## hisG (ATP phosphoribosyltransferase) in Zymomonas mobilis

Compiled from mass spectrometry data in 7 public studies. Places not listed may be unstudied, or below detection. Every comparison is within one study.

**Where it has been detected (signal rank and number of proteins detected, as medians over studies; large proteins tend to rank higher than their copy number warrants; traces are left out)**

cultured cells: rank 390 of 1500 (7 studies, 250 to 620)

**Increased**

sucrose-adapted growth vs glucose growth — extracellular fraction (culture supernatant) of Zymomonas mobilis ZM4 expressing Caulobacter crescentus glycosyl hydrolase GH3 — 2-fold (n=3)

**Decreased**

cellobiose-adapted growth vs glucose growth — cell pellets of Zymomonas mobilis ZM4 expressing Caulobacter crescentus glycosyl hydrolase GH3 — 1.6-fold (n=3)